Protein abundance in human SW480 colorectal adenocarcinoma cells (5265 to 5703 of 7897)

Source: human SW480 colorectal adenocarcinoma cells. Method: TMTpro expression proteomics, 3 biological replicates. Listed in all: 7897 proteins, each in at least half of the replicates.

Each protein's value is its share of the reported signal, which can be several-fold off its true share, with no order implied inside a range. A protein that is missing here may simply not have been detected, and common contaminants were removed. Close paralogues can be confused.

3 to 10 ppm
Alpha/beta hydrolase domain-containing protein 17C (ABHD17C); Peroxisomal succinyl-coenzyme A thioesterase (ACOT4); Actin-related protein 3B (ACTR3B); Disintegrin and metalloproteinase domain-containing protein 15 (ADAM15); ADAMTS-like protein 2 (ADAMTSL2); Adhesion G protein-coupled receptor E2 (ADGRE2); Aldo-keto reductase family 1 member C1 (AKR1C1); Dol-P-Glc:Glc(2)Man(9)GlcNAc(2)-PP-Dol alpha-1,2-glucosyltransferase (ALG10); Alpha-ketoglutarate-dependent dioxygenase alkB homolog 3 (ALKBH3); E3 ubiquitin-protein ligase AMFR (AMFR); Archaemetzincin-2 (AMZ2); Ankyrin repeat domain-containing protein 13A (ANKRD13A); Serine/threonine-protein phosphatase 6 regulatory ankyrin repeat subunit C (ANKRD52); AP-1 complex subunit mu-2 (AP1M2); Amyloid beta precursor protein binding family B member 2 (APBB2); Aprataxin (APTX); Rho GTPase-activating protein 23 (ARHGAP23); Rho GTPase-activating protein 27 (ARHGAP27); Rho GTPase-activating protein 45 (ARHGAP45); Rho guanine nucleotide exchange factor 10 (ARHGEF10).
Rho guanine nucleotide exchange factor 18 (ARHGEF18); Protein ARK2N (ARK2N); LisH domain-containing protein ARMC9 (ARMC9); Arf-GAP with SH3 domain, ANK repeat and PH domain-containing protein 1 (ASAP1); Ankyrin repeat and SOCS box protein 6 (ASB6); Putative Polycomb group protein ASXL2 (ASXL2); ATPase family AAA domain-containing protein 5 (ATAD5); Ataxin-7-like protein 3B (ATXN7L3B); Axin-2 (AXIN2); Galactosylgalactosylxylosylprotein 3-beta-glucuronosyltransferase 3 (B3GAT3); N-acetyllactosaminide beta-1,3-N-acetylglucosaminyltransferase 2 (B3GNT2); Transcription regulator protein BACH1 (BACH1); BAG family molecular chaperone regulator 1 (BAG1); Ubiquitin carboxyl-terminal hydrolase BAP1 (BAP1); HMG box transcription factor BBX (BBX); Bcl-2-like protein 15 (BCL2L15); Breakpoint cluster region protein (BCR); Biogenesis of lysosome-related organelles complex 1 subunit 6 (BLOC1S6); Bridge-like lipid transfer protein family member 3A (BLTP3A); BLOC-1-related complex subunit 5 (BORCS5).
BLOC-1-related complex subunit 6 (BORCS6); Bisphosphoglycerate mutase (BPGM); BRCA1-associated protein (BRAP); Butyrophilin subfamily 2 member A1 (BTN2A1); UPF0729 protein C18orf32 (C18orf32); Voltage-dependent calcium channel subunit alpha-2/delta-1 (CACNA2D1); Capping protein, Arp2/3 and myosin-I linker protein 2 (CARMIL2); Carnosine N-methyltransferase (CARNMT1); Caspase-8 (CASP8); 3-oxoacyl-[acyl-carrier-protein] reductase (CBR4); Coiled-coil and C2 domain-containing protein 1B (CC2D1B); Coiled-coil domain-containing protein 117 (CCDC117); Coiled-coil domain-containing protein 191 (CCDC191); Protein Daple (CCDC88C); Cyclin-L2 (CCNL2); CD109 antigen (CD109); Cell division cycle-associated protein 2 (CDCA2); Cadherin-3 (CDH3); Cyclin-dependent kinase 17 (CDK17); CCAAT/enhancer-binding protein gamma (CEBPG).
Centromere protein C (CENPC); Centromere protein U (CENPU); Centrosomal protein of 170 kDa protein B (CEP170B); Cell growth regulator with EF hand domain protein 1 (CGREF1); Carbohydrate sulfotransferase 14 (CHST14); Chromosome transmission fidelity protein 18 homolog (CHTF18); Inhibitor of nuclear factor kappa-B kinase subunit alpha (CHUK); H(+)/Cl(-) exchange transporter 3 (CLCN3); H(+)/Cl(-) exchange transporter 5 (CLCN5); Claudin-11 (CLDN11); Claudin-3 (CLDN3); Claudin domain-containing protein 1 (CLDND1); COX assembly mitochondrial protein 2 homolog (CMC2); Cx9C motif-containing protein 4 (CMC4); Metal transporter CNNM4 (CNNM4); COMM domain-containing protein 4 (COMMD4); COMM domain-containing protein 7 (COMMD7); Cytochrome c oxidase subunit 7C, mitochondrial (COX7C); Beta/gamma crystallin domain-containing protein 1 (CRYBG1); Beta/gamma crystallin domain-containing protein 2 (CRYBG2).
Casein kinase I isoform gamma-1 (CSNK1G1); Cystatin-D (CST5); Pro-cathepsin H (CTSH); Cytochrome b-245 chaperone 1 (CYBC1); Cytohesin-2 (CYTH2); Disheveled-associated activator of morphogenesis 1 (DAAM1); DDB1- and CUL4-associated factor 6 (DCAF6); DDB1- and CUL4-associated factor 8 (DCAF8); m7GpppN-mRNA hydrolase (DCP2); DET1- and DDB1-associated protein 1 (DDA1); Differentially expressed in FDCP 6 homolog (DEF6); DENN domain-containing protein 10 (DENND10); C-myc promoter-binding protein (DENND4A); D-glutamate cyclase, mitochondrial (DGLUCY); Dehydrodolichyl diphosphate synthase complex subunit DHDDS (DHDDS); Dehydrogenase/reductase SDR family member 2, mitochondrial (DHRS2); Dehydrogenase/reductase SDR family member 7B (DHRS7B); Putative pre-mRNA-splicing factor ATP-dependent RNA helicase DHX32 (DHX32); Dystrophin (DMD); DnaJ homolog subfamily B member 4 (DNAJB4).
Dynamin-3 (DNM3); Dynamin-binding protein (DNMBP); Diphthine--ammonia ligase (DPH6); Dipeptidyl peptidase 8 (DPP8); Probable C-mannosyltransferase DPY19L4 (DPY19L4); Dysbindin (DTNBP1); tRNA-dihydrouridine(20a/20b) synthase [NAD(P)+]-like (DUS4L); RNA/RNP complex-1-interacting phosphatase (DUSP11); Dual specificity protein phosphatase 23 (DUSP23); Nondiscriminating glutamyl-tRNA synthetase EARS2, mitochondrial (EARS2); ER degradation-enhancing alpha-mannosidase-like protein 3 (EDEM3); eIF-2-alpha kinase GCN2 (EIF2AK4); Eukaryotic translation initiation factor 4E-binding protein 2 (EIF4EBP2); ELAV-like protein 2 (ELAVL2); Cytosolic endo-beta-N-acetylglucosaminidase (ENGASE); Ectonucleoside triphosphate diphosphohydrolase 6 (ENTPD6); Ephrin type-A receptor 4 (EPHA4); DNA repair endonuclease XPF (ERCC4); ERBB receptor feedback inhibitor 1 (ERRFI1); Exostosin-2 (EXT2).
Gastrotropin (FABP6); Constitutive coactivator of PPAR-gamma-like protein 2 (FAM120C); Protein FAM168A (FAM168A); Protein FAM177A1 (FAM177A1); Protein FAM234B (FAM234B); Protein FAM76A (FAM76A); Fanconi anemia group B protein (FANCB); FAST kinase domain-containing protein 3, mitochondrial (FASTKD3); F-box only protein 17 (FBXO17); F-box only protein 38 (FBXO38); F-box only protein 4 (FBXO4); L-fucose kinase (FCSK); Ferredoxin-2, mitochondrial (FDX2); FYVE, RhoGEF and PH domain-containing protein 4 (FGD4); FHF complex subunit HOOK interacting protein 2A (FHIP2A); Polyphosphoinositide phosphatase (FIG4); Forkhead box protein K2 (FOXK2); Protein FRA10AC1 (FRA10AC1); Galactose-1-phosphate uridylyltransferase (GALT); GATA zinc finger domain-containing protein 1 (GATAD1).
Growth/differentiation factor 3 (GDF3); Lysophospholipase D GDPD1 (GDPD1); Lysophospholipase D GDPD3 (GDPD3); Gem-associated protein 8 (GEMIN8); GRB10-interacting GYF protein 1 (GIGYF1); Golgi-associated plant pathogenesis-related protein 1 (GLIPR2); Ganglioside GM2 activator (GM2A); Guanine nucleotide-binding protein subunit alpha-11 (GNA11); Guanine nucleotide-binding protein subunit alpha-12 (GNA12); Guanine nucleotide-binding protein G(t) subunit alpha-3 (GNAT3); Golgin subfamily A member 8R (GOLGA8R); Golgi SNAP receptor complex member 2 (GOSR2); G-protein coupled receptor family C group 5 member C (GPRC5C); Gasdermin-D (GSDMD); General transcription factor IIH subunit 4 (GTF2H4); General transcription factor 3C polypeptide 6 (GTF3C6); G2 and S phase-expressed protein 1 (GTSE1); HAUS augmin-like complex subunit 7 (HAUS7); DNA helicase B (HELB); 3'-5' exoribonuclease HELZ2 (HELZ2).
HIG1 domain family member 1A, mitochondrial (HIGD1A); HLA class I histocompatibility antigen, B alpha chain (HLA-B); Helicase-like transcription factor (HLTF); HMG domain-containing protein 4 (HMGXB4); Hepatocyte nuclear factor 4-alpha (HNF4A); Heparan sulfate 2-O-sulfotransferase 1 (HS2ST1); Heat shock factor-binding protein 1 (HSBP1); Iron-sulfur cluster co-chaperone protein HscB (HSCB); Little elongation complex subunit 2 (ICE2); Interferon-induced 35 kDa protein (IFI35); Inhibitor of growth protein 3 (ING3); Chromatin-remodeling ATPase INO80 (INO80); Inositol polyphosphate-5-phosphatase A (INPP5A); Importin-13 (IPO13); Integrin alpha-7 (ITGA7); Histone acetyltransferase KAT6A (KAT6A); Kelch repeat and BTB domain-containing protein 2 (KBTBD2); Putative monooxygenase p33MONOX (KIAA1191); Kinesin-like protein KIF16B (KIF16B); Kinesin-like protein KIF18A (KIF18A).
Krev interaction trapped protein 1 (KRIT1); Ragulator complex protein LAMTOR2 (LAMTOR2); La-related protein 1B (LARP1B); tRNA wybutosine-synthesizing protein 4 (LCMT2); Lymphoid enhancer-binding factor 1 (LEF1); Galectin-7 (LGALS7); DNA ligase 4 (LIG4); LIM domain-containing protein 2 (LIMD2); Protein lin-54 homolog (LIN54); Lysophospholipid acyltransferase LPCAT4 (LPCAT4); Leupaxin (LPXN); DISP complex protein LRCH3 (LRCH3); Protein LTO1 homolog (LTO1); Mitochondrial assembly of ribosomal large subunit protein 1 (MALSU1); Epididymis-specific alpha-mannosidase (MAN2B2); Microtubule-associated protein 2 (MAP2); Mitogen-activated protein kinase kinase kinase 4 (MAP3K4); Mitogen-activated protein kinase 12 (MAPK12); Mitogen-activated protein kinase 8 (MAPK8); Muscleblind-like protein 2 (MBNL2).
Mapk-regulated corepressor-interacting protein 1 (MCRIP1); MAPK regulated corepressor interacting protein 2 (MCRIP2); Mediator of RNA polymerase II transcription subunit 18 (MED18); Mediator of RNA polymerase II transcription subunit 20 (MED20); Mediator of RNA polymerase II transcription subunit 26 (MED26); Mediator of RNA polymerase II transcription subunit 27 (MED27); Mediator of RNA polymerase II transcription subunit 28 (MED28); Mesoderm-specific transcript homolog protein (MEST); Alpha-1,3-mannosyl-glycoprotein 4-beta-N-acetylglucosaminyltransferase B (MGAT4B); MHC class I polypeptide-related sequence A (MICA); Mitotic deacetylase-associated SANT domain protein (MIDEAS); Protein MIS12 homolog (MIS12); Uncharacterized protein MISP3 (MISP3); Protein ENL (MLLT1); MOB kinase activator 3A (MOB3A); Motile sperm domain-containing protein 2 (MOSPD2); Mpv17-like protein 2 (MPV17L2); rRNA methyltransferase 2, mitochondrial (MRM2); Large ribosomal subunit protein bL33m (MRPL33); Large ribosomal subunit protein mL42 (MRPL42).
Small ribosomal subunit protein uS12m (MRPS12); Small ribosomal subunit protein uS14m (MRPS14); Myb/SANT-like DNA-binding domain-containing protein 4 (MSANTD4); NADH-ubiquinone oxidoreductase chain 1 (MT-ND1); Metastasis-associated protein MTA3 (MTA3); Transcription termination factor 3, mitochondrial (MTERF3); Metal-response element-binding transcription factor 2 (MTF2); Mitochondrial ribosome-associated GTPase 1 (MTG1); Methylenetetrahydrofolate reductase (NADPH) (MTHFR); Phosphatidylinositol-3,5-bisphosphate 3-phosphatase MTMR6 (MTMR6); Methionine synthase (MTR); Mitochondrial transcription rescue factor 1 (MTRES1); Metaxin-3 (MTX3); Myc proto-oncogene protein (MYC); Unconventional myosin-XVB (MYO15B); Unconventional myosin-XIX (MYO19); Myogenesis-regulating glycosidase (MYORG); N-alpha-acetyltransferase 30 (NAA30); NAD kinase (NADK); H/ACA ribonucleoprotein complex non-core subunit NAF1 (NAF1).
Arylamine N-acetyltransferase 1 (NAT1); Probable N-acetyltransferase 14 (NAT14); Nuclear receptor coactivator 7 (NCOA7); Natural cytotoxicity triggering receptor 3 ligand 1 (NCR3LG1); Sialidase-1 (NEU1); NFATC2-interacting protein (NFATC2IP); Nuclear factor related to kappa-B-binding protein (NFRKB); NHS-like protein 3 (NHSL3); NLR family member X1 (NLRX1); Nucleolar protein 12 (NOL12); Nucleolar protein 3 (NOL3); Neuropilin-2 (NRP2); 5'-nucleotidase (NT5E); Iron-sulfur cluster transfer protein NUBPL (NUBPL); 8-oxo-dGDP phosphatase NUDT18 (NUDT18); 2-oxoglutarate and iron-dependent oxygenase domain-containing protein 3 (OGFOD3); 5-oxoprolinase (OPLAH); tRNA N6-adenosine threonylcarbamoyltransferase, mitochondrial (OSGEPL1); Protein-arginine deiminase type-1 (PADI1); PAXIP1-associated glutamate-rich protein 1 (PAGR1).
Pre-B-cell leukemia transcription factor-interacting protein 1 (PBXIP1); Protein-L-isoaspartate O-methyltransferase domain-containing protein 2 (PCMTD2); Phosphatidylcholine transfer protein (PCTP); Peroxisomal membrane protein PEX13 (PEX13); 6-phosphofructo-2-kinase/fructose-2,6-bisphosphatase 3 (PFKFB3); Geranylgeranyl transferase type-1 subunit beta (PGGT1B); Phosphorylase b kinase regulatory subunit alpha, skeletal muscle isoform (PHKA1); Phosphorylase b kinase regulatory subunit alpha, liver isoform (PHKA2); Phosphorylase b kinase regulatory subunit beta (PHKB); PHD and RING finger domain-containing protein 1 (PHRF1); Phosphatidylinositol N-acetylglucosaminyltransferase subunit A (PIGA); Phosphatidylinositol N-acetylglucosaminyltransferase subunit H (PIGH); GPI alpha-1,4-mannosyltransferase I, catalytic subunit (PIGM); 1-phosphatidylinositol 3-phosphate 5-kinase (PIKFYVE); E3 ubiquitin-protein ligase Praja-1 (PJA1); Urokinase plasminogen activator surface receptor (PLAUR); Pleckstrin homology domain-containing family A member 2 (PLEKHA2); Plexin-B1 (PLXNB1); Mismatch repair endonuclease PMS2 (PMS2); Probable thioesterase PNKD (PNKD).
GDP-fucose protein O-fucosyltransferase 2 (POFUT2); DNA polymerase epsilon subunit 3 (POLE3); DNA polymerase subunit gamma-2 (POLG2); DNA-directed RNA polymerase II subunit RPB4 (POLR2D); Protection of telomeres protein 1 (POT1); Serine/threonine-protein phosphatase 2A 56 kDa regulatory subunit beta isoform (PPP2R5B); Lysosomal thioesterase PPT2 (PPT2); Perforin-1 (PRF1); 5'-AMP-activated protein kinase catalytic subunit alpha-2 (PRKAA2); Protein arginine N-methyltransferase 9 (PRMT9); Phosphoribosyltransferase domain-containing protein 1 (PRTFDC1); Presenilin-1 (PSEN1); Prostaglandin reductase 1 (PTGR1); Receptor-type tyrosine-protein phosphatase epsilon (PTPRE); tRNA pseudouridine(38/39) synthase (PUS3); Peroxisomal membrane protein 4 (PXMP4); Pyrroline-5-carboxylate reductase 3 (PYCR3); Uncharacterized protein FLJ45252 (Q6ZSR9); Ras-related protein Rab-23 (RAB23); Ras-related protein Rab-30 (RAB30).
Ras-related protein Rab-4B (RAB4B); Rab-like protein 2B (RABL2B); Ras-related C3 botulinum toxin substrate 2 (RAC2); E3 ubiquitin-protein ligase RAD18 (RAD18); Helicase ARIP4 (RAD54L2); Cell cycle checkpoint control protein RAD9A (RAD9A); Retinol dehydrogenase 10 (RDH10); Receptor expression-enhancing protein 3 (REEP3); All-trans-retinol 13,14-reductase (RETSAT); RANBP2-like and GRIP domain-containing protein 8 (RGPD8); Inactive rhomboid protein 2 (RHBDF2); E3 ubiquitin-protein ligase RLIM (RLIM); E3 ubiquitin-protein ligase RNF168 (RNF168); E3 ubiquitin-protein ligase RNF181 (RNF181); Ribonuclease P protein subunit p25 (RPP25); Ribonucleoside-diphosphate reductase subunit M2 B (RRM2B); RNA polymerase I-specific transcription initiation factor RRN3 (RRN3); RWD domain-containing protein 4 (RWDD4); SAC3 domain-containing protein 1 (SAC3D1); Sodium channel protein type 5 subunit alpha (SCN5A).
Serine dehydratase-like (SDSL); Protein transport protein Sec61 subunit gamma (SEC61G); Methanethiol oxidase (SELENBP1); O-phosphoseryl-tRNA(Sec) selenium transferase (SEPSECS); Histone-lysine N-methyltransferase SETD1A (SETD1A); Sideroflexin-2 (SFXN2); SH2 domain-containing protein 3A (SH2D3A); SH3 domain-containing protein 19 (SH3D19); E3 ubiquitin-protein ligase SIAH1 (SIAH1); Signal-induced proliferation-associated protein 1 (SIPA1); NAD-dependent protein deacylase sirtuin-5, mitochondrial (SIRT5); SKA complex subunit 1 (SKA1); Spindle and kinetochore-associated protein 3 (SKA3); S-phase kinase-associated protein 2 (SKP2); Natural resistance-associated macrophage protein 2 (SLC11A2); Solute carrier family 12 member 6 (SLC12A6); Solute carrier family 12 member 9 (SLC12A9); Mitochondrial S-adenosylmethionine carrier protein (SLC25A26); Solute carrier family 25 member 32 (SLC25A32); Equilibrative nucleoside transporter 1 (SLC29A1).
Equilibrative nucleoside transporter 2 (SLC29A2); Solute carrier family 2, facilitated glucose transporter member 6 (SLC2A6); Zinc transporter 7 (SLC30A7); Stromal membrane-associated protein 2 (SMAP2); SWI/SNF-related matrix-associated actin-dependent regulator of chromatin subfamily A-like protein 1 (SMARCAL1); Nonsense-mediated mRNA decay factor SMG7 (SMG7); SNARE-associated protein Snapin (SNAPIN); U4/U6.U5 small nuclear ribonucleoprotein 27 kDa protein (SNRNP27); Sorting nexin-30 (SNX30); Son of sevenless homolog 1 (SOS1); Transcription factor SOX-2 (SOX2); Transcription factor Sp4 (SP4); Spermatogenesis-associated protein 20 (SPATA20); Protein spinster homolog 1 (SPNS1); Signal peptide peptidase-like 2A (SPPL2A); SPRY domain-containing protein 7 (SPRYD7); Single-stranded DNA-binding protein 3 (SSBP3); Signal transducer and activator of transcription 2 (STAT2); Serine/threonine-protein kinase STK11 (STK11); Syntaxin-16 (STX16).
Formylglycine-generating enzyme (SUMF1); Nesprin-1 (SYNE1); Synaptophysin (SYP); Phosphatidate cytidylyltransferase, mitochondrial (TAMM41); Protein TANC1 (TANC1); Transmembrane anterior posterior transformation protein 1 homolog (TAPT1); Protein TASOR 2 (TASOR2); F-box-like/WD repeat-containing protein TBL1X (TBL1X); Transcription elongation factor A protein 2 (TCEA2); Tudor domain-containing protein 3 (TDRD3); Tectonin beta-propeller repeat-containing protein 1 (TECPR1); dTDP-D-glucose 4,6-dehydratase (TGDS); Mitochondrial import inner membrane translocase subunit Tim17-B (TIMM17B); Mitochondrial import inner membrane translocase subunit Tim22 (TIMM22); Transmembrane protein 115 (TMEM115); Transmembrane protein 179B (TMEM179B); Transmembrane protein 201 (TMEM201); Transmembrane protein 41A (TMEM41A); Transmembrane protein 87B (TMEM87B); Transmembrane and ubiquitin-like domain-containing protein 1 (TMUB1).
Thioredoxin-related transmembrane protein 4 (TMX4); TNFAIP3-interacting protein 1 (TNIP1); Mitochondrial import receptor subunit TOM5 homolog (TOMM5); Tonsoku-like protein (TONSL); Tumor necrosis factor receptor type 1-associated DEATH domain protein (TRADD); Trafficking protein particle complex subunit 11 (TRAPPC11); Trafficking protein particle complex subunit 13 (TRAPPC13); Trafficking protein particle complex subunit 2 (TRAPPC2); Trafficking protein particle complex subunit 6A (TRAPPC6A); Trafficking protein particle complex subunit 6B (TRAPPC6B); E3 ubiquitin-protein ligase TRIM36 (TRIM36); Transient receptor potential cation channel subfamily V member 2 (TRPV2); Tuberin (TSC2); tRNA-splicing endonuclease subunit Sen15 (TSEN15); Tetraspanin-14 (TSPAN14); Tetraspanin-15 (TSPAN15); Tetratricopeptide repeat protein 39C (TTC39C); Tetratricopeptide repeat protein 5 (TTC5); Tubulin alpha-3E chain (TUBA3E); Speckle targeted PIP5K1A-regulated poly(A) polymerase (TUT1).
S-adenosyl-L-methionine-dependent tRNA 4-demethylwyosine synthase TYW1 (TYW1); Ubiquitin-conjugating enzyme E2 J1 (UBE2J1); Ubiquitin-conjugating enzyme E2 variant 3 (UEVLD); Regulator of nonsense transcripts 3A (UPF3A); Ubiquinol-cytochrome-c reductase complex assembly factor 3 (UQCC3); Ubiquinol-cytochrome c reductase complex assembly factor 6 (UQCC6); Ubiquitin carboxyl-terminal hydrolase 32 (USP32); Utrophin (UTRN); Vacuolar protein sorting-associated protein 72 homolog (VPS72); Serine/threonine-protein kinase VRK3 (VRK3); Tryptophan--tRNA ligase, mitochondrial (WARS2); WD repeat and FYVE domain-containing protein 2 (WDFY2); WD repeat-containing protein 35 (WDR35); WD repeat-containing protein 62 (WDR62); WAS/WASL-interacting protein family member 2 (WIPF2); Exportin-6 (XPO6); DNA repair protein XRCC3 (XRCC3); Xylulose kinase (XYLB); Protein YAE1 homolog (YAE1); YEATS domain-containing protein 2 (YEATS2).
E3 SUMO-protein ligase ZBED1 (ZBED1); Zinc finger and BTB domain-containing protein 14 (ZBTB14); Zinc finger and BTB domain-containing protein 7A (ZBTB7A); Zinc finger CCHC domain-containing protein 9 (ZCCHC9); mRNA decay activator protein ZFP36L1 (ZFP36L1); mRNA decay activator protein ZFP36L2 (ZFP36L2); Zinc fingers and homeoboxes protein 2 (ZHX2); Zinc finger MIZ domain-containing protein 2 (ZMIZ2); Zinc finger protein 143 (ZNF143); Zinc finger protein 277 (ZNF277); Zinc finger protein 292 (ZNF292); Zinc finger protein 316 (ZNF316); Zinc finger protein 507 (ZNF507); Zinc finger protein 567 (ZNF567); Zinc finger protein 579 (ZNF579); Zinc finger protein 703 (ZNF703); Zinc finger HIT domain-containing protein 2 (ZNHIT2); E3 ubiquitin-protein ligase ZNRF2 (ZNRF2); ZZ-type zinc finger-containing protein 3 (ZZZ3).